# Protein abundance in Schwanniomyces etchellsii cells grown in freshwater YPD medium [1-274 of 1374]

Schwanniomyces etchellsii is a halotolerant yeast that carries out some biocatalytic conversions better in seawater than in freshwater; the strain used here was isolated from fermenting cucumbers. These cells were grown in standard YPD (yeast extract, peptone and glucose) made with freshwater and harvested during exponential growth. The species' genome has not been sequenced, so its proteins were identified by matching to sequences from related yeasts such as Debaryomyces hansenii and Meyerozyma guilliermondii.

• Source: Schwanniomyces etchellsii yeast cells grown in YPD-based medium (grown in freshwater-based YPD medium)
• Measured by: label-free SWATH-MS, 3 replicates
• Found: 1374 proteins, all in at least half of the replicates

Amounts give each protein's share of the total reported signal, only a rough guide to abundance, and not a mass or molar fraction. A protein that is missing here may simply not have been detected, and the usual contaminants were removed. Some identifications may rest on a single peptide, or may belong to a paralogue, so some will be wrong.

1. NCAS0A10880 – ADP/ATP translocase [Q875W6] from Naumovozyma castellii [25000 ppm]
2. BRENAR_LOCUS3256 – ADP/ATP translocase [A0A448YNK5] from Brettanomyces naardenensis [21000 ppm]
3. I3Y112 – Translation elongation factor 1-alpha from Pichia etchellsii [19000 ppm]
4. CAWG_04871 – alcohol dehydrogenase [C4YS13] from Candida albicans [14000 ppm]
5. CTRG_05975 – Nucleoside diphosphate kinase [C5MIT2] from Candida tropicalis [13000 ppm]
6. Piso0_002287 – Piso0_002287 protein [G8YEM6] from Pichia sorbitophila [12000 ppm]
7. DEHA2E22946g – DEHA2E22946p [Q6BNC3] from Debaryomyces hansenii [11000 ppm]
8. Piso0_005532 – ADP/ATP translocase [G8XZ97] from Pichia sorbitophila [11000 ppm]
9. WICANDRAFT_35384 – L8 [A0A1E3NWH1] from Wickerhamomyces anomalus [11000 ppm]
10. Piso0_004886 – 60S acidic ribosomal protein P0 [G8Y0P6] from Pichia sorbitophila [10000 ppm]
11. RPS0 – Small ribosomal subunit protein uS2 [A0A0F7SN32] from Phaffia rhodozyma [9800 ppm]
12. CANTEDRAFT_116105 – Phosphoglycerate mutase [G3BBU8] from Candida tenuis [9000 ppm]
13. RHTO_04326 – 40S ribosomal protein s13 [M7WNA8] from Rhodotorula toruloides [8800 ppm]
14. HPODL_04582 – phosphopyruvate hydratase [W1QIU6] from Ogataea parapolymorpha [8700 ppm]
15. HMPREF1120_07380 – Molecular chaperone HtpG [H6C6P4] from Exophiala dermatitidis [8700 ppm]
16. G210_4347 – 60S ribosomal protein L8 [M3HE16] from Candida maltosa [8400 ppm]
17. CAWG_02763 – Ribosomal protein L19 [C4YQK4] from Candida albicans [8400 ppm]
18. DEHA2E14498g – DEHA2E14498p [Q6BPD4] from Debaryomyces hansenii [8300 ppm]
19. CANINC_004474 – 60S ribosomal protein L6 [A0A4T0WVD6] from Pichia inconspicua [8300 ppm]
20. DEHA2G14476g – DEHA2G14476p [Q6BI01] from Debaryomyces hansenii [7600 ppm]
21. B9J08_000764 – malate dehydrogenase [A0A2H1A5V9] from Candidozyma auris [7100 ppm]
22. RPS0 – Small ribosomal subunit protein uS2 [M3K597] from Candida maltosa [7000 ppm]
23. DEHA2G16082g – DEHA2G16082p [Q6BHS8] from Debaryomyces hansenii [7000 ppm]
24. LELG_01346 – 60S ribosomal protein L6 [A5DVG0] from Lodderomyces elongisporus [6800 ppm]
25. KNAG0E02060 – 40S ribosomal protein S16 [J7RLS4] from Huiozyma naganishii [6600 ppm]
26. CYFA0S_02e01926g – 40S ribosomal protein S8 [A0A061ALS3] from Cyberlindnera fabianii [6600 ppm]
27. Piso0_000434 – Piso0_000434 protein [G8YVF4] from Pichia sorbitophila [6400 ppm]
28. RPS7A – 40S ribosomal protein S7 [A3LP14] from Scheffersomyces stipitis [6200 ppm]
29. CPAR2_702290 – 40S ribosomal protein S28 [G8BKF1] from Candida parapsilosis [6100 ppm]
30. Piso0_000062 – Aconitate hydratase, mitochondrial [G8YUF3] from Pichia sorbitophila [6100 ppm]
31. Piso0_003783 – Piso0_003783 protein [G8Y8A5] from Pichia sorbitophila [6000 ppm]
32. NDAI0J00520 – Small ribosomal subunit protein uS7 domain-containing protein [G0WGL6] from Naumovozyma dairenensis [5700 ppm]
33. CAWG_02112 – Aconitate hydratase, mitochondrial [C4YMM9] from Candida albicans [5600 ppm]
34. MPUL0E03820 – ATP synthase subunit beta [A0A4P6XRF0] from Metschnikowia aff. [5600 ppm]
35. HPODL_03669 – Fructose-bisphosphate aldolase [W1QEC3] from Ogataea parapolymorpha [5600 ppm]
36. DEHA2D08536g – 60S ribosomal protein L13 [Q6BSI8] from Debaryomyces hansenii [5500 ppm]
37. WICANDRAFT_80223 – Ribosomal protein [A0A1E3NZF3] from Wickerhamomyces anomalus [5500 ppm]
38. RPS1 – Small ribosomal subunit protein eS1 [M3JWD1] from Candida maltosa [5400 ppm]
39. RPL20 – 60S ribosomal protein L20 [A3GGB0] from Scheffersomyces stipitis [5300 ppm]
40. ATP1 – ATP synthase subunit alpha [A0A1D8PDC4] from Candida albicans [5300 ppm]
41. HPODL_01852 – 60S ribosomal protein L14 [W1QBJ8] from Ogataea parapolymorpha [5300 ppm]
42. RPS13 – Ribosomal protein, small subunit, putative [B9WIE6] from Candida dubliniensis [5300 ppm]
43. A0A0L0NQV1 [5200 ppm]
44. RHOBADRAFT_64853 – Fructose-bisphosphate aldolase [A0A194S5W0] from Rhodotorula graminis [5100 ppm]
45. DEHA2A13200g – DEHA2A13200p [Q6BY16] from Debaryomyces hansenii [5000 ppm]
46. BON22_1476 – Vacuolar-sorting protein SNF8 [A0A1V2LCA2] from Cyberlindnera fabianii [5000 ppm]
47. KLTH0G17666g – L33 [C5DNK0] from Lachancea thermotolerans [5000 ppm]
48. GND2 – 6-phosphogluconate dehydrogenase, decarboxylating [F2QWW3] from Komagataella phaffii [4800 ppm]
49. ADH – alcohol dehydrogenase [D0V8B9] from Candida tropicalis [4700 ppm]
50. DEHA2G13508g – DEHA2G13508p [Q6BI46] from Debaryomyces hansenii [4700 ppm]
51. B9J08_000711 – 60S acidic ribosomal protein P0 [A0A2H1A5Q8] from Candidozyma auris [4700 ppm]
52. AWRI3580_g2565 – Phosphoglycerate kinase [A0A1E5RJR8] from Hanseniaspora uvarum [4700 ppm]
53. RPL17B – YL17 [W0T4M5] from Kluyveromyces marxianus [4500 ppm]
54. D0859_11402 – Aldehyde dehydrogenase [A0A3M7IG63] from Hortaea werneckii [4400 ppm]
55. WICANDRAFT_62257 – 60S ribosomal protein L21-A [A0A1E3P2H5] from Wickerhamomyces anomalus [4400 ppm]
56. SAH1 – adenosylhomocysteinase [S4W9B3] from Cyberlindnera saturnus [4400 ppm]
57. CPAR2_702560 – Ribosomal_L18_c domain-containing protein [G8BKH8] from Candida parapsilosis [4200 ppm]
58. Piso0_000999 – Isocitrate dehydrogenase [NAD] subunit 2, mitochondrial [G8YS40] from Pichia sorbitophila [4100 ppm]
59. MPUL0F02520 – Thioredoxin [A0A4P6XWI7] from Metschnikowia aff. [4100 ppm]
60. CLUG_04464 – 60S ribosomal protein L13 [C4Y8D6] from Clavispora lusitaniae [4100 ppm]
61. HSP82 – BA75_00945T0 [A0A1B2J6S7] from Komagataella pastoris [4100 ppm]
62. Piso0_001515 – 60S ribosomal protein L27 [G8YL02] from Pichia sorbitophila [4100 ppm]
63. BRENAR_LOCUS1599 – DEKNAAC101653 [A0A448YIU6] from Brettanomyces naardenensis [4000 ppm]
64. CANTEDRAFT_126750 – 5-methyltetrahydropteroyltriglutamate--homocysteine S-methyltransferase [G3BF91] from Candida tenuis [4000 ppm]
65. Piso0_002624 – ATP synthase subunit beta [G8YFJ4] from Pichia sorbitophila [3900 ppm]
66. MPUL0F05520 – Large subunit ribosomal protein L7e [A0A4P6XTM3] from Metschnikowia aff. [3900 ppm]
67. CLUG_02882 – 40S ribosomal protein S25 [C4Y2W9] from Clavispora lusitaniae [3900 ppm]
68. CANTEDRAFT_113586 – 40S ribosomal protein S4 [G3BBB4] from Candida tenuis [3900 ppm]
69. Piso0_003879 – Piso0_003879 protein [G8Y9S1] from Pichia sorbitophila [3800 ppm]
70. RL27 – 60S ribosomal protein L27 [A3GHY7] from Scheffersomyces stipitis [3800 ppm]
71. NCAS0I03050 – 40S ribosomal protein S22-A [G0VKD9] from Naumovozyma castellii [3700 ppm]
72. KLLA0_E23057g – KLLA0E23057p [Q6CM47] from Kluyveromyces lactis [3700 ppm]
73. G210_1718 – Heat shock protein Hsp88 [M3IN39] from Candida maltosa [3600 ppm]
74. A0A510NYR8 [3600 ppm]
75. A0A510P7M7 [3500 ppm]
76. DEHA2F21890g – Small ribosomal subunit protein RACK1 [Q6BKH8] from Debaryomyces hansenii [3500 ppm]
77. DEHA2E03652g – 40S ribosomal protein S27 [Q6BQN7] from Debaryomyces hansenii [3500 ppm]
78. B9J08_000727 – 60S ribosomal protein L36 [A0A2H1A421] from Candidozyma auris [3400 ppm]
79. HPODL_02119 – 40S ribosomal protein S18-A [W1QKM4] from Ogataea parapolymorpha [3400 ppm]
80. Piso0_001182 – Mannose-1-phosphate guanyltransferase [G8YPH1] from Pichia sorbitophila [3300 ppm]
81. Piso0_005890 – Piso0_005890 protein [G8Y371] from Pichia sorbitophila [3300 ppm]
82. DEHA2A11198g – Small ribosomal subunit protein uS10 [Q6BYA0] from Debaryomyces hansenii [3200 ppm]
83. G210_1146 – 60S ribosomal protein L20 [M3IPE1] from Candida maltosa [3100 ppm]
84. RPL12B – 60S ribosomal protein L12-B [F2QMK4] from Komagataella phaffii [3100 ppm]
85. DEHA2G22770g – Small ribosomal subunit protein uS3 [Q6BGY4] from Debaryomyces hansenii [3100 ppm]
86. AWRI3580_g273 – Fructose-bisphosphate aldolase [A0A1E5S0H6] from Hanseniaspora uvarum [3000 ppm]
87. CLUG_03965 – Citrate synthase [C4Y731] from Clavispora lusitaniae [3000 ppm]
88. Piso0_002249 – Mitochondrial thiamine pyrophosphate carrier 1 [G8YEI9] from Pichia sorbitophila [2900 ppm]
89. Piso0_001423 – Small ribosomal subunit protein uS5 [G8YN47] from Pichia sorbitophila [2900 ppm]
90. RHTO_03411 – Cell wall surface anchor family protein [M7WJ13] from Rhodotorula toruloides [2900 ppm]
91. Piso0_002857 – Piso0_002857 protein [G8YG59] from Pichia sorbitophila [2800 ppm]
92. CAWG_02910 – Elongation factor 1-gamma 1 [C4YNX7] from Candida albicans [2800 ppm]
93. Piso0_004780 – ATP-dependent RNA helicase eIF4A [G8Y0E4] from Pichia sorbitophila [2800 ppm]
94. A0A510P0T3 [2700 ppm]
95. HPODL_00527 – thioredoxin-dependent peroxiredoxin [W1QJG6] from Ogataea parapolymorpha [2700 ppm]
96. Piso0_000645 – 60S ribosomal protein L8 [G8YR45] from Pichia sorbitophila [2600 ppm]
97. KLLA0_D12958g – KLLA0D12958p [Q6CQZ9] from Kluyveromyces lactis [2600 ppm]
98. KLLA0_B02002g – Ribosomal protein [Q6CWR9] from Kluyveromyces lactis [2500 ppm]
99. KAFR0L02010 – alcohol dehydrogenase [H2B2G2] from Kazachstania africana [2500 ppm]
100. PGUG_02099 – 1,3-beta-glucanosyltransferase [A5DFP8] from Meyerozyma guilliermondii [2500 ppm]
101. Piso0_003990 – Piso0_003990 protein [G8YA32] from Pichia sorbitophila [2500 ppm]
102. A0A202G8H2 [2400 ppm]
103. DEHA2D17798g – Fructose-bisphosphate aldolase [Q6BRB0] from Debaryomyces hansenii [2400 ppm]
104. DEHA2B05412g – DEHA2B05412p [Q6BX73] from Debaryomyces hansenii [2400 ppm]
105. Piso0_001626 – Polyadenylate-binding protein [G8YLA6] from Pichia sorbitophila [2400 ppm]
106. CAWG_04545 – Elongation factor 3 [C4YR46] from Candida albicans [2300 ppm]
107. AO440_002280 – Ribosomal protein [A0A0W0DZ47] from Candida glabrata [2300 ppm]
108. ENO – phosphopyruvate hydratase [W0T7K9] from Kluyveromyces marxianus [2300 ppm]
109. Piso0_003414 – Isocitrate dehydrogenase [NAD] subunit 1, mitochondrial [G8YI14] from Pichia sorbitophila [2300 ppm]
110. Piso0_001632 – Piso0_001632 protein [G8YNP0] from Pichia sorbitophila [2300 ppm]
111. PICST_41276 – Large ribosomal subunit protein eL38 [A3LMZ0] from Scheffersomyces stipitis [2300 ppm]
112. act1 – Actin [Q9P3Z4] from Pichia etchellsii [2300 ppm]
113. CORT_0D04850 – Succinate--CoA ligase [ADP-forming] subunit beta, mitochondrial [H8X677] from Candida orthopsilosis [2200 ppm]
114. CORT_0H01640 – Acetyltransferase component of pyruvate dehydrogenase complex [H8XB29] from Candida orthopsilosis [2200 ppm]
115. B9J08_002813 – Elongation factor 3 [A0A2H0ZKV5] from Candidozyma auris [2200 ppm]
116. CORT_0B06550 – ATP synthase subunit alpha [H8X019] from Candida orthopsilosis [2200 ppm]
117. B0LCF0 – Cytochrome c oxidase subunit 2 from Pichia etchellsii [2200 ppm]
118. Piso0_001348 – non-chaperonin molecular chaperone ATPase [G8YMI3] from Pichia sorbitophila [2100 ppm]
119. Piso0_001678 – Ribosomal protein L19 [G8YLF4] from Pichia sorbitophila [2100 ppm]
120. PGUG_03985 – pyridoxal 5'-phosphate synthase (glutamine hydrolyzing) [A5DL34] from Meyerozyma guilliermondii [2100 ppm]
121. DEHA2G02992g – DEHA2G02992p [Q6BJE8] from Debaryomyces hansenii [2000 ppm]
122. OLA1 – Obg-like ATPase 1 [Q6BZ86] from Debaryomyces hansenii [2000 ppm]
123. BN7_2701 – 60S ribosomal protein L24-A [K0KP39] from Wickerhamomyces ciferrii [2000 ppm]
124. MET6 – 5-methyltetrahydropteroyltriglutamate--homocysteine S-methyltransferase [W0TKF9] from Kluyveromyces marxianus [2000 ppm]
125. S6E708 [2000 ppm]
126. Piso0_005835 – Argininosuccinate synthase [G8Y029] from Pichia sorbitophila [2000 ppm]
127. RPL32 – Ribosomal 60S subunit protein L32 [A0A167DRI2] from Sugiyamaella lignohabitans [1900 ppm]
128. G210_1576 – Ribosomal protein, large subunit, putative [M3JZT6] from Candida maltosa [1900 ppm]
129. CORT_0A08530 – Pyruvate kinase [H8WYC2] from Candida orthopsilosis [1900 ppm]
130. CANINC_002906 – Elongation factor 2 [A0A4T0X002] from Pichia inconspicua [1900 ppm]
131. CAR2 – Ornithine aminotransferase [A0A1D8PL14] from Candida albicans [1900 ppm]
132. RPS24 – 40S ribosomal protein S24 [A3LNE4] from Scheffersomyces stipitis [1900 ppm]
133. ACO1 – Aconitate hydratase, mitochondrial [G8BGE3] from Candida parapsilosis [1900 ppm]
134. A0A512UDL4 [1800 ppm]
135. CANTEDRAFT_96523 – transketolase [G3AW90] from Candida tenuis [1800 ppm]
136. Piso0_000668 – Small ribosomal subunit protein uS2 [G8YR68] from Pichia sorbitophila [1800 ppm]
137. MPUL0E03720 – Ornithine aminotransferase [A0A4P6XRD9] from Metschnikowia aff. [1800 ppm]
138. CPAR2_108740 – Polyadenylate-binding protein [G8B8Q0] from Candida parapsilosis [1700 ppm]
139. AWRI3580_g2190 – Ribosomal protein [A0A1E5RRV4] from Hanseniaspora uvarum [1700 ppm]
140. DEHA2G18348g – DEHA2G18348p [Q6BHI3] from Debaryomyces hansenii [1700 ppm]
141. CANTEDRAFT_102381 – Endoplasmic reticulum chaperone BIP [G3AYE2] from Candida tenuis [1700 ppm]
142. YALI0_E12683g – 5-methyltetrahydropteroyltriglutamate--homocysteine S-methyltransferase [Q6C638] from Yarrowia lipolytica [1700 ppm]
143. PGUG_00055 – Argininosuccinate synthase [A5D9V0] from Meyerozyma guilliermondii [1700 ppm]
144. G210_0532 – Heat shock protein 60, mitochondrial [M3IQQ3] from Candida maltosa [1700 ppm]
145. BN1211_2206 – S16a [A0A0H5C2C2] from Cyberlindnera jadinii [1600 ppm]
146. Piso0_004234 – Piso0_004234 protein [G8YAY6] from Pichia sorbitophila [1600 ppm]
147. PGUG_01282 – Transketolase [A5DDD1] from Meyerozyma guilliermondii [1600 ppm]
148. Piso0_004901 – Small ribosomal subunit protein RACK1 [G8Y0R0] from Pichia sorbitophila [1600 ppm]
149. KAFR0J01060 – Endoplasmic reticulum chaperone BIP [H2B0M3] from Kazachstania africana [1500 ppm]
150. DEHA2D16456g – DEHA2D16456p [Q6BRG9] from Debaryomyces hansenii [1500 ppm]
151. I7A098 – DNA-directed RNA polymerase subunit from Pichia etchellsii [1500 ppm]
152. DEHA2B04686g – 40S ribosomal protein S26 [Q6BXA3] from Debaryomyces hansenii [1500 ppm]
153. KAR2 – Endoplasmic reticulum chaperone BIP [A3LN25] from Scheffersomyces stipitis [1500 ppm]
154. Ecym_6085 – MGS-like domain-containing protein [G8JV02] from Eremothecium cymbalariae [1500 ppm]
155. A0A512ULK9 [1500 ppm]
156. A0A512UKM1 [1400 ppm]
157. CTRG_01463 – 60S ribosomal protein L31 [C5M6I2] from Candida tropicalis [1400 ppm]
158. G210_0408 – ATP synthase subunit 4 [M3K6G1] from Candida maltosa [1400 ppm]
159. URA6 – Uridylate kinase [A0A1B2JD76] from Komagataella pastoris [1400 ppm]
160. IPP1 – Inorganic pyrophosphatase [A3LTU4] from Scheffersomyces stipitis [1400 ppm]
161. CANTEDRAFT_116885 – Ras-related protein SEC4 [G3BCF1] from Candida tenuis [1400 ppm]
162. I2JRL0 [1400 ppm]
163. ALA1 – Alanine--tRNA ligase [C4YSD8] from Candida albicans [1400 ppm]
164. RPS0B – Small ribosomal subunit protein uS2 [F2QPR4] from Komagataella phaffii [1300 ppm]
165. S6E934 [1300 ppm]
166. SAH1 – adenosylhomocysteinase [S4W6U4] from Magnusiomyces ovetensis [1300 ppm]
167. MPUL0B08320 – SSU ribosomal protein S4P [A0A4P6XM57] from Metschnikowia aff. [1300 ppm]
168. LELG_02937 – Lysine--tRNA ligase [A5E000] from Lodderomyces elongisporus [1300 ppm]
169. CORT_0A10560 – Rpl21a ribosomal protein [H8WXD6] from Candida orthopsilosis [1300 ppm]
170. WICANDRAFT_27242 – 40S ribosomal protein S14 [A0A1E3PBH4] from Wickerhamomyces anomalus [1300 ppm]
171. TPHA0D02350 – Sterol 24-C-methyltransferase [G8BSQ1] from Tetrapisispora phaffii [1300 ppm]
172. CYBJADRAFT_193429 – Histone acetyltransferase type B catalytic subunit [A0A1E4S524] from Cyberlindnera jadinii [1200 ppm]
173. BN7_2515 – YL17 [K0KNJ6] from Wickerhamomyces ciferrii [1200 ppm]
174. DEHA2E11594g – DEHA2E11594p [Q6BPQ7] from Debaryomyces hansenii [1200 ppm]
175. Piso0_003936 – Elongation factor Tu [G8Y712] from Pichia sorbitophila [1200 ppm]
176. Cd36_40330 – ATP synthase subunit beta [B9WFA1] from Candida dubliniensis [1200 ppm]
177. Piso0_003344 – Citrate synthase [G8YHV4] from Pichia sorbitophila [1200 ppm]
178. NCAS0A12390 – Mitochondrial phosphate carrier protein [G0V8J8] from Naumovozyma castellii [1200 ppm]
179. Piso0_001331 – Piso0_001331 protein [G8YMV9] from Pichia sorbitophila [1200 ppm]
180. Piso0_005131 – Piso0_005131 protein [G8Y4B0] from Pichia sorbitophila [1200 ppm]
181. CPAR2_402220 – ATP synthase subunit beta [G8BIF6] from Candida parapsilosis [1200 ppm]
182. CORT_0A02640 – 60S ribosomal protein L28 [H8WW31] from Candida orthopsilosis [1200 ppm]
183. B9J08_005123 – C-1-tetrahydrofolate synthase, cytoplasmic [A0A2H0ZCS4] from Candidozyma auris [1100 ppm]
184. CANTEDRAFT_115525 – Ribosomal protein L2 [G3B4L9] from Candida tenuis [1100 ppm]
185. Piso0_003804 – Piso0_000642 protein [G8Y6N3] from Pichia sorbitophila [1100 ppm]
186. A0A510P6K3 [1100 ppm]
187. Piso0_005592 – Piso0_005592 protein [G8XZE6] from Pichia sorbitophila [1100 ppm]
188. Piso0_003807 – 60S ribosomal protein L8 [G8Y8C9] from Pichia sorbitophila [1100 ppm]
189. Piso0_000224 – Nascent polypeptide-associated complex subunit alpha [G8YUV3] from Pichia sorbitophila [1100 ppm]
190. RAG2 – Glucose-6-phosphate isomerase [W0T4R5] from Kluyveromyces marxianus [1100 ppm]
191. KAFR0H03160 – Isocitrate dehydrogenase [NADP] [H2AZH0] from Kazachstania africana [1100 ppm]
192. AB675_12089 – Importin N-terminal domain-containing protein [A0A0N1H740] from Cyphellophora attinorum [1100 ppm]
193. DEHA2E14212g – S-adenosylmethionine synthase [Q6BPE7] from Debaryomyces hansenii [1100 ppm]
194. CANINC_004462 – ATP phosphoribosyltransferase [A0A4T0WVB4] from Pichia inconspicua [1100 ppm]
195. G210_1588 – Eukaryotic translation initiation factor eIF-5, putative [M3J778] from Candida maltosa [1100 ppm]
196. CORT_0C02940 – Inorganic pyrophosphatase [H8X3N2] from Candida orthopsilosis [1100 ppm]
197. CLUG_05871 – ATP-grasp domain-containing protein [C4YC54] from Clavispora lusitaniae [1100 ppm]
198. BN7_6524 – Calcium-binding mitochondrial carrier protein [K0L0F8] from Wickerhamomyces ciferrii [1100 ppm]
199. TBLA0F00190 – Saccharopine dehydrogenase [NADP(+), L-glutamate-forming] [I2H5B1] from Henningerozyma blattae [1000 ppm]
200. A0A2H0ZK35 [1000 ppm]
201. Piso0_005323 – Small ribosomal subunit protein uS8m [G8Y4T4] from Pichia sorbitophila [1000 ppm]
202. AW171_hschr63749 – HFL079Wp [A0A0X8HUN4] from Eremothecium sinecaudum [1000 ppm]
203. CLUG_02799 – 40S ribosomal protein S7 [C4Y2N6] from Clavispora lusitaniae [1000 ppm]
204. CANTEDRAFT_113535 – Eukaryotic translation initiation factor 2 subunit gamma [G3B2T9] from Candida tenuis [1000 ppm]
205. Piso0_003991 – Cytochrome b-c1 complex subunit 8 [G8Y767] from Pichia sorbitophila [1000 ppm]
206. DEHA2F06820g – Lysine--tRNA ligase [Q6BMB5] from Debaryomyces hansenii [1000 ppm]
207. LELG_02998 – Protein transport protein SEC61 gamma subunit [A5E061] from Lodderomyces elongisporus [1000 ppm]
208. DEHA2F01804g – Inosine-5'-monophosphate dehydrogenase [Q6BMX8] from Debaryomyces hansenii [990 ppm]
209. ACH1 – Acetyl-CoA hydrolase [K0KW73] from Wickerhamomyces ciferrii [980 ppm]
210. YLR259C – HSP60-like protein [J4U3R0] from Saccharomyces kudriavzevii [980 ppm]
211. KNAG0A01910 – 60S ribosomal protein L21-A [J7QZH9] from Huiozyma naganishii [970 ppm]
212. ACS2 – Acetyl-coenzyme A synthetase [F2QWI5] from Komagataella phaffii [970 ppm]
213. g6pi – Glucose-6-phosphate isomerase [B6VEZ4] from Candida tropicalis [950 ppm]
214. YALI0_E35046g – YALI0E35046p [Q6C3G5] from Yarrowia lipolytica [940 ppm]
215. CANTEDRAFT_107026 – Fatty acid synthase subunit beta [G3B5J3] from Candida tenuis [940 ppm]
216. Piso0_002620 – ATP-dependent RNA helicase SUB2 [G8YFJ0] from Pichia sorbitophila [940 ppm]
217. Cd36_01550 – Succinate--CoA ligase [ADP-forming] subunit alpha, mitochondrial [B9W6W1] from Candida dubliniensis [930 ppm]
218. DEHA2F19932g – Transaldolase [Q6BKQ9] from Debaryomyces hansenii [930 ppm]
219. KNAG0M00920 – Elongation factor Tu [J7RDJ1] from Huiozyma naganishii [930 ppm]
220. Piso0_001262 – Piso0_001262 protein [G8YMP4] from Pichia sorbitophila [930 ppm]
221. BRENAR_LOCUS1602 – Adenosine kinase [A0A448YIZ5] from Brettanomyces naardenensis [920 ppm]
222. GND2 – 6-phosphogluconate dehydrogenase, decarboxylating [K0KMZ4] from Wickerhamomyces ciferrii [920 ppm]
223. PaG_05537 – Isocitrate dehydrogenase [NADP] [W3VFL3] from Moesziomyces aphidis [910 ppm]
224. PGUG_02458 – Branched-chain-amino-acid aminotransferase [A5DGQ7] from Meyerozyma guilliermondii [910 ppm]
225. ALD4 – Aldehyde dehydrogenase 5, mitochondrial [W0TCX8] from Kluyveromyces marxianus [910 ppm]
226. kgd2 – dihydrolipoyllysine-residue succinyltransferase [Q9P829] from Candida albicans [910 ppm]
227. cox2 – Cytochrome c oxidase subunit 2 [F8RHN4] from Candida frijolesensis [900 ppm]
228. KLTH0B00220g – Ornithine aminotransferase [C5DC59] from Lachancea thermotolerans [900 ppm]
229. BOH78_4546 – S-adenosylmethionine synthase [A0A1V2LGP4] from Pichia kudriavzevii [880 ppm]
230. tef1 – Translation elongation factor 1-alpha [G8ADP3] from [Candida] adriatica [850 ppm]
231. CLUG_00512 – Inorganic pyrophosphatase [C4XX39] from Clavispora lusitaniae [850 ppm]
232. Piso0_001824 – Piso0_001824 protein [G8YLU2] from Pichia sorbitophila [850 ppm]
233. DEHA2F25564g – ATP synthase subunit d, mitochondrial [Q6BK20] from Debaryomyces hansenii [850 ppm]
234. CYFA0S_01e12860g – Succinate--CoA ligase [ADP-forming] subunit beta, mitochondrial [A0A061AJ34] from Cyberlindnera fabianii [850 ppm]
235. Piso0_000914 – Guanylate kinase [G8YRV7] from Pichia sorbitophila [840 ppm]
236. SSE1 – Heat shock protein of HSP70 family [A3GFS0] from Scheffersomyces stipitis [840 ppm]
237. Piso0_003228 – Piso0_003228 protein [G8YHJ2] from Pichia sorbitophila [840 ppm]
238. BON22_2845 – Profilin [A0A1V2L4N1] from Cyberlindnera fabianii [840 ppm]
239. DEHA2G23650g – C-1-tetrahydrofolate synthase, cytoplasmic [Q6BGV3] from Debaryomyces hansenii [830 ppm]
240. Piso0_004126 – GMP synthase [glutamine-hydrolyzing] [G8YAG4] from Pichia sorbitophila [830 ppm]
241. AWRI3580_g324 – Adenylyl-sulfate kinase [A0A1E5S024] from Hanseniaspora uvarum [820 ppm]
242. A0A512UGW0 [820 ppm]
243. CAGL0G01078g – L33 [Q6FTN6] from Candida glabrata [820 ppm]
244. CLUG_03390 – NADP-dependent mannitol dehydrogenase [C4Y5F6] from Clavispora lusitaniae [820 ppm]
245. MEU1 – S-methyl-5'-thioadenosine phosphorylase [Q6BUB4] from Debaryomyces hansenii [810 ppm]
246. CANTEDRAFT_128943 – GTP-binding protein RHO1 [G3AWI7] from Candida tenuis [810 ppm]
247. KNAG0C02690 – Pyrimidine-specific carbamoyl phosphate synthase-aspartate carbamoyl transferase [J7R3H1] from Huiozyma naganishii [800 ppm]
248. CYS4 – Cystathionine beta-synthase [A3LRC4] from Scheffersomyces stipitis [800 ppm]
249. A0A510NY98 [790 ppm]
250. Piso0_005740 – Actin-related protein 2/3 complex subunit 4 [G8Y2T0] from Pichia sorbitophila [780 ppm]
251. CYBJADRAFT_80990 – Serine hydroxymethyltransferase [A0A1E4S367] from Cyberlindnera jadinii [780 ppm]
252. SAMEA4029009_CIC11G00000001301 – Fatty acid synthase subunit alpha [A0A1L0C4H1] from Sungouiella intermedia [780 ppm]
253. R9XBV0 [780 ppm]
254. MPUL0C06860 – NADH dehydrogenase subunit I [A0A4P6XMU3] from Metschnikowia aff. [780 ppm]
255. LAME_0E07250G – Fatty acid synthase subunit beta [A0A1G4JJ06] from Lachancea meyersii [770 ppm]
256. PGUG_01601 – D-arabinono-1,4-lactone oxidase [A5DEA0] from Meyerozyma guilliermondii [770 ppm]
257. DEHA2A13992g – DEHA2A13992p [Q6BXY1] from Debaryomyces hansenii [770 ppm]
258. Piso0_002401 – Phosphotransferase [G8YEY6] from Pichia sorbitophila [760 ppm]
259. HPODL_03428 – Isocitrate dehydrogenase [NAD] subunit 2, mitochondrial [W1QEV3] from Ogataea parapolymorpha [760 ppm]
260. MPUL0D06290 – Phosphomannomutase [A0A4V1AEK7] from Metschnikowia aff. [760 ppm]
261. CTRG_05657 – 40S ribosomal protein S12 [C5MHW4] from Candida tropicalis [760 ppm]
262. PICST_83982 – 60S ribosomal protein L32 [A3LV31] from Scheffersomyces stipitis [760 ppm]
263. PGUG_01980 – Pyrimidine-specific carbamoyl phosphate synthase-aspartate carbamoyl transferase [A5DFC9] from Meyerozyma guilliermondii [750 ppm]
264. RPL8B – 60S ribosomal protein L8 [A3GHF0] from Scheffersomyces stipitis [750 ppm]
265. Piso0_005377 – GTP-binding protein RHO1 [G8Y4Y2] from Pichia sorbitophila [750 ppm]
266. CLUG_01856 – Adenosylhomocysteinase [C4Y0X4] from Clavispora lusitaniae [750 ppm]
267. BN7_2497 – leucine--tRNA ligase [K0KJ01] from Wickerhamomyces ciferrii [740 ppm]
268. G210_2957 – Multiprotein-bridging factor 1 [M3J480] from Candida maltosa [730 ppm]
269. Piso0_002188 – Piso0_002188 protein [G8YED0] from Pichia sorbitophila [730 ppm]
270. ARO3 – Phospho-2-dehydro-3-deoxyheptonate aldolase [A3LTF4] from Scheffersomyces stipitis [720 ppm]
271. CANTEDRAFT_101686 – Elongation factor 2 [G3AZ84] from Candida tenuis [720 ppm]
272. CLUG_04507 – Saccharopine dehydrogenase [NAD(+), L-lysine-forming] [C4Y8H9] from Clavispora lusitaniae [720 ppm]
273. G210_2309 – 60S ribosomal (Large subunit) protein, mitochondrial, putative [M3J5M8] from Candida maltosa [710 ppm]
274. PGUG_04085 – C-1-tetrahydrofolate synthase, cytoplasmic [A5DLD4] from Meyerozyma guilliermondii [710 ppm]

The most abundant proteins are typical of a growing yeast: ADP/ATP carriers, translation elongation factor 1-alpha, alcohol dehydrogenase, many ribosomal proteins and glycolytic enzymes such as phosphoglycerate mutase, enolase and aldolase. Because each protein is named after its closest match in another yeast species, several entries carry only a locus code, and the same protein can appear more than once under homologs from different species.